# Itga6 (Integrin alpha-6) in Mus musculus (entries 1 to 229 of 458)

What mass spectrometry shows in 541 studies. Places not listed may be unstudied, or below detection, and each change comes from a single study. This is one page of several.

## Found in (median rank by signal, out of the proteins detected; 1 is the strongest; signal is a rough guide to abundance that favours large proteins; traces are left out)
* colon epithelium (Mus musculus with Citrobacter rodentium); no. 110 of 6300 (1 study)
* calvarial osteoblasts; no. 130 of 4800 (1 study)
* glomerular endothelial cells; no. 160 of 4000 (1 study)
* intestinal crypts; no. 190 of 3800 (2 studies, 180 to 200)
* sciatic nerve; no. 250 of 5500 (6 studies, 120 to 600)
* cerebral microvessels; no. 180 of 2300 (1 study)
* LLC cells; no. 320 of 5500 (1 study)
* peritoneal exudate cells; no. 320 of 4700 (1 study)
* forebrain; no. 470 of 7600 (1 study)
* colon epithelial cells; no. 390 of 4700 (5 studies, 260 to 750)
* B16-F10 cells; no. 500 of 7400 (1 study)
* brain endothelial cells; no. 330 of 3100 (7 studies, 72 to 700)
* skeletal muscle endothelial cells; no. 170 of 810 (1 study)
* glomeruli; no. 620 of 9700 (1 study)
* dorsal root ganglion; no. 570 of 7900 (3 studies, 86 to 600)
* submandibular gland; no. 400 of 3900 (1 study)
* peritoneal macrophages; no. 540 of 6800 (1 study)
* kidney glomerulus; no. 670 of 8800 (1 study)
* gonadal white adipocytes; no. 640 of 7600 (1 study)
* ML-1 cells; no. 630 of 7000 (1 study)
* bEnd.3 cells; no. 560 of 5300 (2 studies, 400 to 720)
* sublingual gland; no. 500 of 3900 (1 study)
* paw skin; no. 670 of 6900 (2 studies, 580 to 760)
* intestinal epithelial cells; no. 690 of 7300 (1 study)
* heart endothelial cells; no. 230 of 820 (1 study)
* kidney tubules; no. 650 of 6100 (2 studies, 540 to 750)
* gastric epithelial cells; no. 580 of 4400 (1 study)
* distal colon; no. 680 of 6000 (1 study)
* KPK cells; no. 540 of 3700 (1 study)
* peritoneal mast cells; no. 610 of 4700 (1 study)
* cortical thymic epithelial cells; no. 480 of 2900 (1 study)
* EpH4 cells; no. 380 of 1800 (1 study)
* gonadal white adipose tissue; no. 290 of 1000 (1 study)
* intestinal villus; no. 300 of 1000 (1 study)
* diaphragm; no. 780 of 6100 (1 study)
* proximal colon; no. 770 of 5900 (1 study)
* primary myoblasts; no. 720 of 5000 (2 studies, 510 to 920)
* induced regulatory T cells; no. 630 of 3800 (1 study)
* intestinal crypt (Paneth cell-enriched); no. 330 of 1000 (1 study)
* KP-1 cells; no. 660 of 3600 (1 study)
* ileum; no. 860 of 6100 (1 study)
* spinal cord neural stem cells; no. 810 of 5400 (1 study)
* colon (Mus musculus with Citrobacter rodentium); no. 770 of 4700 (1 study)
* nucleus pulposus; no. 740 of 4300 (1 study)
* pancreatic cancer cells; no. 960 of 7100 (1 study)
* MH22a cells; no. 920 of 6300 (1 study)
* cortical astrocytes; no. 940 of 6500 (1 study)
* pancreatic epithelial cells; no. 860 of 5400 (1 study)
* kidney; no. 850 of 4800 (26 studies, middle half 660 to 1200)
* intestinal organoids; no. 830 of 4600 (3 studies, 660 to 1100)
* glomerulus; no. 800 of 4200 (5 studies, 350 to 1300)
* Hoxb8-FL cells; no. 630 of 2600 (1 study)
* spermatogonia; no. 1100 of 7300 (1 study)
* hepatoma cells; no. 1200 of 8600 (1 study)
* visceral adipose tissue; no. 990 of 6300 (2 studies, 970 to 1000)
* cornea; no. 410 of 1000 (2 studies, 390 to 430)
* cardiomyocytes; no. 1000 of 5800 (2 studies, 650 to 1400)
* mini-oocytes; no. 1000 of 6000 (1 study)
* hippocampal neurons; no. 1200 of 7300 (2 studies, 200 to 2100)
* liver sinusoidal endothelial cells; no. 1100 of 6500 (1 study)
* cecal submucosal edema; no. 620 of 2100 (1 study)
* NSC-34 cells; no. 1100 of 6300 (1 study)
* intestine; no. 1100 of 6000 (4 studies, 290 to 1800)
* pluripotent stem cells; no. 1200 of 7000 (1 study)
* CGR8 cells; no. 1100 of 6000 (1 study)
* cornea (Mus musculus with Homo sapiens); no. 410 of 830 (1 study)
* quadriceps muscle; no. 990 of 4700 (2 studies)
* epididymal white adipose tissue; no. 1000 of 4800 (5 studies, 640 to 1200)
* jejunum; no. 1100 of 5400 (3 studies, 600 to 1600)
* small intestine epithelium; no. 950 of 4200 (2 studies, 750 to 1200)
* peripheral nerve; no. 800 of 2900 (1 study)
* primary neurons; no. 1400 of 9200 (1 study)
* hematopoietic progenitor cells; no. 1200 of 6600 (1 study)
* subcutaneous adipose tissue; no. 1200 of 6200 (2 studies, 1000 to 1400)
* colon; no. 880 of 3300 (12 studies, middle half 760 to 1100)
* cultured microglia; no. 1300 of 7000 (1 study)
* small intestine; no. 1200 of 6000 (2 studies, 950 to 1400)
* lens; no. 870 of 3100 (2 studies, 850 to 900)
* heart left ventricle; no. 1000 of 4200 (5 studies, 600 to 1800)
* microglia; no. 1200 of 6000 (9 studies, middle half 1100 to 1500)
* bone marrow-derived macrophages; no. 1200 of 5600 (10 studies, middle half 1100 to 2200)
* preosteoclasts; no. 1200 of 5600 (1 study)
* liver endothelial cells; no. 1100 of 4100 (1 study)
* skin; no. 850 of 2600 (4 studies, 220 to 1400)
* stomach; no. 1500 of 7700 (3 studies, 1500 to 1900)
* cortical cultures; no. 1100 of 4200 (1 study)
* neural stem cells; no. 940 of 3100 (3 studies, 650 to 1600)
* forepaw; no. 1000 of 3500 (1 study)
* astrocytes; no. 1400 of 6800 (2 studies, 800 to 2100)
* kidney (Mus musculus with Mouse kidney parvovirus); no. 790 of 2100 (1 study)
* thymus; no. 1500 of 7800 (3 studies, 1500 to 2000)
* cecum; no. 1100 of 4200 (1 study)
* Hoxb8 progenitor cells; no. 1200 of 4800 (1 study)
* Hoxb8-derived macrophages; no. 1200 of 4300 (1 study)
* embryonic stem cells; no. 1200 of 5000 (25 studies, middle half 1100 to 1500)
* gastruloids; no. 1200 of 5000 (1 study)
* lung endothelial cells; no. 530 of 900 (1 study)
* renal proximal tubule cells; no. 810 of 2000 (1 study)
* podocytes; no. 1500 of 7400 (1 study)
* head; no. 1400 of 5800 (1 study)
* lung adenocarcinoma cells; no. 1300 of 5500 (1 study)
* blastocyst; no. 1200 of 4400 (3 studies, 1100 to 2000)
* embryo head; no. 1600 of 7400 (1 study)
* cortico-hippocampal neurons; no. 1100 of 3800 (1 study)
* oocytes; no. 1100 of 3600 (5 studies, 830 to 3200)
* adipose tissue; no. 1500 of 6500 (1 study)
* right atrium; no. 1400 of 5500 (2 studies, 1300 to 1500)
* muscle; no. 1100 of 3500 (2 studies, 1000 to 1200)
* colon crypt stem cells; no. 750 of 1600 (1 study)
* BMA3.1A7 cells; no. 1400 of 5500 (1 study)
* macrophages; no. 1400 of 5500 (2 studies, 1000 to 1800)
* back skin dermis; no. 820 of 1900 (1 study)
* dorsal root ganglion macrophages; no. 810 of 1900 (1 study)
* cortical cultures (Mus musculus with Human alphaherpesvirus 1); no. 1200 of 4100 (1 study)
* lung tumor-derived cells; no. 800 of 1800 (1 study)
* iKras PDAC cells; no. 1400 of 5100 (1 study)
* colon absorptive progenitor cells; no. 780 of 1600 (1 study)
* tendon; no. 1000 of 3000 (2 studies, 770 to 1300)
* pancreas; no. 1600 of 7000 (3 studies, 470 to 1800)
* gonadal adipose tissue; no. 1600 of 6400 (1 study)
* forearm bone; no. 1600 of 6400 (1 study)
* muscle stem cells; no. 1500 of 5900 (2 studies, 760 to 2200)
* back skin; no. 1200 of 3600 (1 study)
* cortical GFP-negative cells; no. 1200 of 3900 (2 studies, 1100 to 1400)
* lung; no. 1500 of 5400 (20 studies, middle half 730 to 1900)
* femur; no. 1600 of 6200 (1 study)
* left atrium; no. 1500 of 5300 (2 studies, 1400 to 1600)
* brown adipose tissue; no. 1400 of 4500 (10 studies, middle half 1100 to 1400)
* colon enterocytes; no. 790 of 1500 (1 study)
* ovary; no. 1700 of 6900 (2 studies, 1400 to 2100)
* spleen; no. 1700 of 7000 (10 studies, middle half 1400 to 2200)
* leukemia stem cells; no. 1600 of 6100 (2 studies, 1400 to 1900)
* mixed forebrain culture; no. 1200 of 3300 (1 study)
* heart; no. 1300 of 3900 (29 studies, middle half 880 to 1600)
* J774A.1 cells; no. 1600 of 5900 (1 study)
* Neuro-2a cells; no. 1800 of 6900 (3 studies, 950 to 2600)
* immortalized bone marrow-derived macrophages; no. 1400 of 4400 (5 studies, 440 to 2700)
* B16 cells; no. 1600 of 5600 (1 study)
* pelvis; no. 1700 of 6100 (1 study)
* colon secretory progenitor cells; no. 720 of 1100 (1 study)
* CT26 cells; no. 1000 of 2100 (1 study)
* right ventricle; no. 1500 of 4900 (3 studies, 1400 to 1700)
* type II pneumocytes; no. 880 of 1600 (1 study)
* large intestine; no. 1900 of 7300 (1 study)
* left ventricle; no. 1500 of 4800 (5 studies, 850 to 1800)
* full-grown oocytes; no. 1300 of 3200 (2 studies, 1200 to 1300)
* NIH-3T3 cells; no. 1600 of 5300 (6 studies, 1100 to 2500)
* alveolar type 2 cells; no. 1400 of 3700 (1 study)
* fetal liver HSPCs; no. 1400 of 3800 (1 study)
* immortalized macrophages; no. 1300 of 3400 (2 studies, 1200 to 1500)
* gastrocnemius muscle; no. 1600 of 4700 (2 studies, 710 to 2400)
* soleus muscle; no. 1600 of 4800 (5 studies, 630 to 2800)
* subcutaneous white adipose tissue; no. 1800 of 6100 (3 studies, 1700 to 1900)
* MII oocytes; no. 1700 of 5200 (2 studies, 1400 to 1900)
* ear dermis; no. 1000 of 2000 (1 study)
* sperm; no. 1500 of 4200 (1 study)
* kidney cortex; no. 980 of 1700 (2 studies, 920 to 1100)
* somites; no. 2100 of 7500 (1 study)
* late 1-cell embryo; no. 1800 of 5200 (2 studies, 1400 to 2100)
* lymph node T cells; no. 2100 of 7000 (1 study)
* preMegE bone marrow progenitors; no. 1600 of 4200 (1 study)
* cardiac outflow tract; no. 2000 of 6200 (1 study)
* spinal cord; no. 1800 of 5400 (2 studies)
* blood progenitor cells; no. 2300 of 8300 (1 study)
* heart infarct border zone; no. 1400 of 2900 (1 study)
* colonic mucus; no. 1000 of 1500 (1 study)
* spermatocytes; no. 2200 of 7000 (1 study)
* late 2-cell embryo; no. 1900 of 5200 (2 studies, 1500 to 2300)
* naive CD4+ T cells; no. 1700 of 4500 (1 study)
* E0771 cells; no. 2000 of 6000 (1 study)
* embryo; no. 1900 of 5400 (2 studies, 1700 to 2200)
* cortex; no. 2100 of 6700 (1 study)
* lung tumor; no. 1900 of 5000 (2 studies, 1700 to 2000)
* anterior presomitic mesoderm; no. 2300 of 7500 (1 study)
* neocortex; no. 1900 of 5100 (1 study)
* RIL-175 cells; no. 1200 of 1900 (1 study)
* LM3 cells; no. 2100 of 5800 (1 study)
* spinal cord stem cell cultures; no. 1900 of 4900 (1 study)
* kidney abscess (Mus musculus with Staphylococcus aureus); no. 1300 of 2100 (1 study)
* lineage-negative bone marrow cells; no. 1700 of 4000 (1 study)
* blood basophils; no. 1700 of 3700 (1 study)
* circle of Willis; no. 1800 of 4000 (1 study)
* mast cells; no. 2300 of 6600 (1 study)
* calvaria; no. 1900 of 4600 (1 study)
* olfactory bulb; no. 1900 of 4800 (2 studies, 1900 to 2000)
* N9 microglia; no. 2300 of 6300 (1 study)
* TtT/GF cells; no. 1300 of 2000 (1 study)
* AML cells; no. 2200 of 5600 (1 study)
* NCU10K cells; no. 1800 of 3600 (1 study)
* cerebral cortex; no. 2300 of 6300 (7 studies, 1000 to 3600)
* posterior presomitic mesoderm; no. 2500 of 7400 (1 study)
* round spermatids; no. 2500 of 7000 (1 study)
* embryonic fibroblasts; no. 2400 of 6400 (17 studies, middle half 2000 to 2900)
* GT1-7 cells; no. 1800 of 3700 (1 study)
* embryonic cerebral cortex; no. 2300 of 6200 (2 studies, 2200 to 2500)
* mammary xenograft tumor (Homo sapiens with Mus musculus); no. 2700 of 8100 (1 study)
* CD4+ T cells; no. 2500 of 7100 (6 studies, 2300 to 3400)
* skeletal muscle; no. 1900 of 3800 (9 studies, middle half 1700 to 2100)
* activated CD4+ T cells; no. 2100 of 4800 (1 study)
* fibroblasts; no. 2700 of 7900 (1 study)
* pancreatic cancer organoids; no. 2200 of 5100 (1 study)
* rectus femoris muscle; no. 1600 of 2700 (1 study)
* lung fibroblasts; no. 2600 of 7100 (1 study)
* bone marrow monocytes; no. 2000 of 4200 (1 study)
* thalamus; no. 3000 of 8800 (1 study)
* retinal progenitor cells; no. 2200 of 4700 (1 study)
* lens fiber cells; no. 1500 of 2300 (1 study)
* Paneth cells; no. 2200 of 4600 (1 study)
* hippocampus; no. 2600 of 6600 (12 studies, middle half 2300 to 3200)
* C2C12 myotubes; no. 2400 of 5300 (2 studies, 1600 to 3100)
* aortic root; no. 1600 of 2400 (1 study)
* 3T3-L1 adipocytes; no. 1500 of 2200 (1 study)
* Paneth cells (Mus musculus with Salmonella enterica); no. 2200 of 4600 (1 study)
* Hepa 1-6 cells; no. 2600 of 6100 (2 studies, 2200 to 3100)
* muscle-tendon junction; no. 2000 of 3400 (1 study)
* liver-recruited macrophages; no. 2300 of 4600 (1 study)
* C2C12 cells; no. 2700 of 6100 (2 studies, 2500 to 2800)
* bone marrow; no. 3000 of 7600 (2 studies, 2800 to 3200)
* cortical neurons; no. 2600 of 5800 (6 studies, 2000 to 3700)
* striatum; no. 2900 of 7200 (4 studies, 2300 to 4800)
* small cell lung cancer cells; no. 2700 of 5700 (1 study)
* Th17 cells; no. 2800 of 6000 (1 study)
* MutuDC cells; no. 2900 of 6400 (1 study)
* tibialis anterior muscle; no. 2000 of 3000 (1 study)
* mIMCD-3 cells; no. 2600 of 5100 (2 studies, 2500 to 2600)
* inhibitory forebrain neurons; no. 2200 of 3800 (1 study)
* thoracic aorta; no. 3200 of 7900 (1 study)
* Hoxb8-derived neutrophils; no. 2300 of 3900 (1 study)
* testis; no. 3200 of 7800 (4 studies, 2200 to 5400)